# Brassica oleracea Cytosol aminopeptidase domain-containing protein (A0A0D3C1P0)

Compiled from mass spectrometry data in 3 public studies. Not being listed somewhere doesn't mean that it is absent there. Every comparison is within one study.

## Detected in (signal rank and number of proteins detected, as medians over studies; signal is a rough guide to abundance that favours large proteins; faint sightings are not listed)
• leaf	no. 970 of 5200 (1 study)
• fermented cabbage (microbial community with Brassica oleracea)	no. 730 of 1000 (1 study)

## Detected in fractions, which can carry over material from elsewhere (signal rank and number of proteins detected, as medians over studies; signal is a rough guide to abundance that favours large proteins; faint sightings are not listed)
• oral secretion, regurgitant (Pieris brassicae with Brassica oleracea)	no. 99 of 480 (1 study)